**wbpY – Glycosyltransferase WbpY, Pseudomonas aeruginosa**

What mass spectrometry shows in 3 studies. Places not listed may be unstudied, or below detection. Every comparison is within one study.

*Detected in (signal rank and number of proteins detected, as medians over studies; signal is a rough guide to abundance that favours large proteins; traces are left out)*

- cultured cells [#2700 of 4100 (3 studies, 1900 to 3000)]

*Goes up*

- oxaborole-resistant mutant 7 vs wild type [Pseudomonas aeruginosa cultured in LB medium to early stationary phase]: 1.6× (n=4)
- oxaborole-resistant mutant 11 vs wild type [Pseudomonas aeruginosa cultured in LB medium to early stationary phase]: 1.7× (n=4)